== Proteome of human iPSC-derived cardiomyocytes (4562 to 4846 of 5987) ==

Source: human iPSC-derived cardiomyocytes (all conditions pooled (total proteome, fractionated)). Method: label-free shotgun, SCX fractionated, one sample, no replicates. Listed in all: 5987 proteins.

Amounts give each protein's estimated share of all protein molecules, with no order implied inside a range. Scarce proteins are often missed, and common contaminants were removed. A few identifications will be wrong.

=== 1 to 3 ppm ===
symbol	protein
ABTB2	Ankyrin repeat and BTB/POZ domain-containing protein 2
ACAD11	Acyl-CoA dehydrogenase family member 11
ACOT8	Acyl-coenzyme A thioesterase 8
ACRV1	Acrosomal protein SP-10
ACSL4	Long-chain-fatty-acid--CoA ligase 4
ADAMTS2	A disintegrin and metalloproteinase with thrombospondin motifs 2
ADI1	Acireductone dioxygenase
ADPGK	ADP-dependent glucokinase
AFAP1L1	Actin filament-associated protein 1-like 1
AGPAT5	1-acyl-sn-glycerol-3-phosphate acyltransferase epsilon
AHCTF1	Protein ELYS
ALDH1L1	Cytosolic 10-formyltetrahydrofolate dehydrogenase
ANKRD13A	Ankyrin repeat domain-containing protein 13A
ARFIP2	Arfaptin-2
ARHGAP26	Rho GTPase-activating protein 26
ARHGAP32	Rho GTPase-activating protein 32
ASB8	Ankyrin repeat and SOCS box protein 8
ASPSCR1	Tether containing UBX domain for GLUT4
ATF7IP2	Activating transcription factor 7-interacting protein 2
ATG16L1	Autophagy-related protein 16-1
ATG9A	Autophagy-related protein 9A
AZI2	5-azacytidine-induced protein 2
BAG5	BAG family molecular chaperone regulator 5
BCO2	Carotenoid-cleaving dioxygenase, mitochondrial
BDKRB2	B2 bradykinin receptor
BDP1	Transcription factor TFIIIB component B'' homolog
BGN	Biglycan
BOD1L1	Biorientation of chromosomes in cell division protein 1-like 1
BRMS1L	Breast cancer metastasis-suppressor 1-like protein
BTN2A1	Butyrophilin subfamily 2 member A1
C11orf98	Uncharacterized protein C11orf98
C1orf105	Uncharacterized protein C1orf105
CACNG6	Voltage-dependent calcium channel gamma-6 subunit
CALCOCO1	Calcium-binding and coiled-coil domain-containing protein 1
CALCOCO2	Calcium-binding and coiled-coil domain-containing protein 2
CAMSAP3	Calmodulin-regulated spectrin-associated protein 3
CCDC69	Coiled-coil domain-containing protein 69
CCDC8	Coiled-coil domain-containing protein 8
CCDC86	Coiled-coil domain-containing protein 86
CCDC88C	Protein Daple
CCDC91	Coiled-coil domain-containing protein 91
CCT6B	T-complex protein 1 subunit zeta-2
CDC16	Cell division cycle protein 16 homolog
CDK13	Cyclin-dependent kinase 13
CDYL	Chromodomain Y-like protein
CEP128	Centrosomal protein of 128 kDa
CEP295	Centrosomal protein of 295 kDa
CFAP44	Cilia- and flagella-associated protein 44
CHFR	E3 ubiquitin-protein ligase CHFR
CHMP7	Charged multivesicular body protein 7
CHST3	Carbohydrate sulfotransferase 3
CIB2	Calcium and integrin-binding family member 2
CLEC4F	C-type lectin domain family 4 member F
CLN6	Ceroid-lipofuscinosis neuronal protein 6
CNTNAP3/CNTNAP3B	Contactin-associated protein-like 3
COG3	Conserved oligomeric Golgi complex subunit 3
COL12A1	Collagen alpha-1(XII) chain
COL6A2	Collagen alpha-2(VI) chain
COL9A1	Collagen alpha-1(IX) chain
COMMD4	COMM domain-containing protein 4
CPLANE1	Ciliogenesis and planar polarity effector 1
CTNNAL1	Alpha-catulin
DCAF6	DDB1- and CUL4-associated factor 6
DCHS2	Protocadherin-23
DCTD	Deoxycytidylate deaminase
DDX28	Probable ATP-dependent RNA helicase DDX28
DDX41	Probable ATP-dependent RNA helicase DDX41
DHX16	Pre-mRNA-splicing factor ATP-dependent RNA helicase DHX16
DMAP1	DNA methyltransferase 1-associated protein 1
DNAAF1	Dynein axonemal assembly factor 1
DNAH3	Dynein axonemal heavy chain 3
DNAI1	Dynein axonemal intermediate chain 1
DNAJC21	DnaJ homolog subfamily C member 21
DOCK4	Dedicator of cytokinesis protein 4
DPY19L1	Protein C-mannosyl-transferase DPY19L1
DTNA	Dystrobrevin alpha
EIF4EBP2	Eukaryotic translation initiation factor 4E-binding protein 2
ENPP2	Autotaxin
EPB41L4A	Band 4.1-like protein 4A
ERBIN	Erbin
ERCC2	General transcription and DNA repair factor IIH helicase subunit XPD
ESRRA	Steroid hormone receptor ERR1
EYS	Protein eyes shut homolog
FAM120B	Constitutive coactivator of peroxisome proliferator-activated receptor gamma
FAM133B	Protein FAM133B
FANCB	Fanconi anemia group B protein
FBXO30	F-box only protein 30
FGFR1	Fibroblast growth factor receptor 1
FKBP15	FK506-binding protein 15
FNDC1	Fibronectin type III domain-containing protein 1
FOCAD	Focadhesin
FUCA2	Plasma alpha-L-fucosidase
GALNTL6	Polypeptide N-acetylgalactosaminyltransferase-like 6
GEMIN5	Gem-associated protein 5
GGPS1	Geranylgeranyl pyrophosphate synthase
GGT2P/GGT3P/GGT1	Inactive glutathione hydrolase 2
GINS3	DNA replication complex GINS protein PSF3
GLMN	Glomulin
GNL3L	Guanine nucleotide-binding protein-like 3-like protein
GPHN	Gephyrin
GPN1	GPN-loop GTPase 1
GPRASP1	G-protein coupled receptor-associated sorting protein 1
GSK3A	Glycogen synthase kinase-3 alpha
GTF2B	Transcription initiation factor IIB
GTF3C3	General transcription factor 3C polypeptide 3
GULP1	PTB domain-containing engulfment adapter protein 1
HECTD1	E3 ubiquitin-protein ligase HECTD1
HERC2	E3 ubiquitin-protein ligase HERC2
HHAT	Protein-cysteine N-palmitoyltransferase HHAT
HIF1AN	Hypoxia-inducible factor 1-alpha inhibitor
HMGXB4	HMG domain-containing protein 4
INTS15	Integrator complex subunit 15
INTS9	Integrator complex subunit 9
IPO11	Importin-11
IQGAP2	Ras GTPase-activating-like protein IQGAP2
IRAK3	Interleukin-1 receptor-associated kinase 3
KAT2B	Histone acetyltransferase KAT2B
KIF26A	Kinesin-like protein KIF26A
KIFBP	KIF-binding protein
KLHL8	Kelch-like protein 8
KRI1	Protein KRI1 homolog
LARP4	La-related protein 4
LIG1	DNA ligase 1
LOC400499	Vitellogenin domain-containing protein
LOXL2	Lysyl oxidase homolog 2
LRBA	Lipopolysaccharide-responsive and beige-like anchor protein
LRWD1	Leucine-rich repeat and WD repeat-containing protein 1
LUC7L	Putative RNA-binding protein Luc7-like 1
MAEA	E3 ubiquitin-protein transferase MAEA
MAGED1	Melanoma-associated antigen D1
MAN1B1	Endoplasmic reticulum mannosyl-oligosaccharide 1,2-alpha-mannosidase
MAP10	Microtubule-associated protein 10
MAP3K4	Mitogen-activated protein kinase kinase kinase 4
MAPDA	N6-Methyl-AMP deaminase
MAPK8IP3	C-Jun-amino-terminal kinase-interacting protein 3
MARK3	MAP/microtubule affinity-regulating kinase 3
MARS2	Methionine--tRNA ligase, mitochondrial
MAZ	Myc-associated zinc finger protein
MDN1	Midasin
MED24	Mediator of RNA polymerase II transcription subunit 24
METTL14	N(6)-adenosine-methyltransferase non-catalytic subunit METTL14
MICAL1	[F-actin]-monooxygenase MICAL1
MIOS	GATOR2 complex protein MIOS
MKRN2	E3 ubiquitin-protein ligase makorin-2
MOB2	MOB kinase activator 2
MPP7	MAGUK p55 subfamily member 7
MRPL21	Large ribosomal subunit protein bL21m
MYCNOS	N-cym protein
MYO15A	Unconventional myosin-XV
MYO6	Unconventional myosin-VI
MYO9A	Unconventional myosin-IXa
MYORG	Myogenesis-regulating glycosidase
NAA35	N-alpha-acetyltransferase 35, NatC auxiliary subunit
NAF1	H/ACA ribonucleoprotein complex non-core subunit NAF1
NAPRT	Nicotinate phosphoribosyltransferase
NCAPD2	Condensin complex subunit 1
NCK1	SH2/SH3 adapter protein NCK1
NECTIN1	Nectin-1
NEDD1	Protein NEDD1
NEK9	Serine/threonine-protein kinase Nek9
NIN	Ninein
NOL8	Nucleolar protein 8
NOP53	Ribosome biogenesis protein NOP53
NPRL2	GATOR1 complex protein NPRL2
NRIP1	Nuclear receptor-interacting protein 1
NRP1	Neuropilin-1
NSD1	Histone-lysine N-methyltransferase, H3 lysine-36 specific
NSUN5	28S rRNA (cytosine-C(5))-methyltransferase
NUDCD3	NudC domain-containing protein 3
NUDT1	Oxidized purine nucleoside triphosphate hydrolase
NUP50	Nuclear pore complex protein Nup50
OCIAD2	OCIA domain-containing protein 2
ODF2L	Protein BCAP
OMA1	Metalloendopeptidase OMA1, mitochondrial
PAG1	Phosphoprotein associated with glycosphingolipid-enriched microdomains 1
PAN2	PAN2-PAN3 deadenylation complex catalytic subunit PAN2
PBX2	Pre-B-cell leukemia transcription factor 2
PDE4DIP	Myomegalin
PELO	Protein pelota homolog
PHYHD1	Phytanoyl-CoA dioxygenase domain-containing protein 1
PIH1D1	PIH1 domain-containing protein 1
PIK3C2B	Phosphatidylinositol 4-phosphate 3-kinase C2 domain-containing subunit beta
PKP1	Plakophilin-1
PLB1	Phospholipase B1, membrane-associated
PLXNC1	Plexin-C1
POC1B	POC1 centriolar protein homolog B
POLD1	DNA polymerase delta catalytic subunit
POLG	DNA polymerase subunit gamma-1
POLR1E	DNA-directed RNA polymerase I subunit RPA49
PPP1R18	Phostensin
PRPF39	Pre-mRNA-processing factor 39
PTBP3	Polypyrimidine tract-binding protein 3
PTPRC	Receptor-type tyrosine-protein phosphatase C
PWP2	Periodic tryptophan protein 2 homolog
PXDN	Peroxidasin homolog
RAB11FIP1	Rab11 family-interacting protein 1
RAB8B	Ras-related protein Rab-8B
RAP1GAP	Rap1 GTPase-activating protein 1
RASAL2	Ras GTPase-activating protein nGAP
RBBP5	Retinoblastoma-binding protein 5
RELN	Reelin
REPIN1	DNA-binding protein REPIN1
REPS1	RalBP1-associated Eps domain-containing protein 1
RFX2	DNA-binding protein RFX2
RGPD3/RGPD4	RanBP2-like and GRIP domain-containing protein 3
RIGI	Antiviral innate immune response receptor RIG-I
RIPOR1	Rho family-interacting cell polarization regulator 1
ROR1	Inactive tyrosine-protein kinase transmembrane receptor ROR1
RP2	Protein XRP2
RPRD2	Regulation of nuclear pre-mRNA domain-containing protein 2
RRP15	RRP15-like protein
RXRB/RXRA	Retinoic acid receptor RXR-beta
SACS	Sacsin
SCAF8	SR-related and CTD-associated factor 8
SETDB1	Histone-lysine N-methyltransferase SETDB1
SGF29	SAGA-associated factor 29
SGTB	Small glutamine-rich tetratricopeptide repeat-containing protein beta
SHC1	SHC-transforming protein 1
SIPA1L1	Signal-induced proliferation-associated 1-like protein 1
SIRT2	NAD-dependent protein deacetylase sirtuin-2
SKIL	Ski-like protein
SLC12A2	Solute carrier family 12 member 2
SLC24A4	Sodium/potassium/calcium exchanger 4
SLC30A7	Zinc transporter 7
SLC35B2	Adenosine 3'-phospho 5'-phosphosulfate transporter 1
SLC9A6	Sodium/hydrogen exchanger 6
SLF2	SMC5-SMC6 complex localization factor protein 2
SMARCAD1	SWI/SNF-related matrix-associated actin-dependent regulator of chromatin subfamily A containing DEAD/H box 1
SMC2	Structural maintenance of chromosomes protein 2
SMG9	Nonsense-mediated mRNA decay factor SMG9
SNTB2	Beta-2-syntrophin
SNX5	Sorting nexin-5
SORBS3	Vinexin
SORL1	Sortilin-related receptor
SPECC1	Cytospin-B
SPG11	Spatacsin
SRSF12	Serine/arginine-rich splicing factor 12
SSH1	Protein phosphatase Slingshot homolog 1
SSPOP	SCO-spondin
SUCO	SUN domain-containing ossification factor
SUPT3H	Transcription initiation protein SPT3 homolog
SYNDIG1	Synapse differentiation-inducing gene protein 1
SYNM	Synemin
TANC1	Protein TANC1
TAT	Tyrosine aminotransferase
TBC1D15	TBC1 domain family member 15
TCEAL4	Transcription elongation factor A protein-like 4
TDRD5	Tudor domain-containing protein 5
TEFM	Transcription elongation factor, mitochondrial
TNIP3	TNFAIP3-interacting protein 3
TRDN	Triadin
TRIM25	E3 ubiquitin/ISG15 ligase TRIM25
TRIP11	Thyroid receptor-interacting protein 11
TRIP6	Thyroid receptor-interacting protein 6
TRMT1	tRNA (guanine(26)-N(2))-dimethyltransferase
TRMT11	tRNA (guanine(10)-N(2))-methyltransferase TRMT11
TRMT2B	tRNA (uracil-5-)-methyltransferase homolog B
TRMT61A	tRNA (adenine(58)-N(1))-methyltransferase catalytic subunit TRMT61A
TSC22D4	TSC22 domain family protein 4
TSPOAP1	Peripheral-type benzodiazepine receptor-associated protein 1
TSR1	Pre-rRNA-processing protein TSR1 homolog
UBL3	Ubiquitin-like protein 3
UEVLD	Ubiquitin-conjugating enzyme E2 variant 3
UNC45A	Protein unc-45 homolog A
URB1	Nucleolar pre-ribosomal-associated protein 1
USPL1	SUMO-specific isopeptidase USPL1
VCPIP1	Deubiquitinating protein VCPIP1
VPS18	Vacuolar protein sorting-associated protein 18 homolog
VPS37B	Vacuolar protein sorting-associated protein 37B
WDR26	WD repeat-containing protein 26
WDR64	WD repeat-containing protein 64
WNK2	Serine/threonine-protein kinase WNK2
WNT5A	Protein Wnt-5a
XPC	DNA repair protein complementing XP-C cells
ZAN	Zonadhesin
ZBBX	Zinc finger B-box domain-containing protein 1
ZC3H13	Zinc finger CCCH domain-containing protein 13
ZCCHC7	Zinc finger CCHC domain-containing protein 7
ZMYM4	Zinc finger MYM-type protein 4
ZNF330	Zinc finger protein 330
ZNF442/ZNF443	Zinc finger protein 442
ZNF629	Zinc finger protein 629
ZNF630	Zinc finger protein 630
ZNF726	Zinc finger protein 726
ZSWIM6	Zinc finger SWIM domain-containing protein 6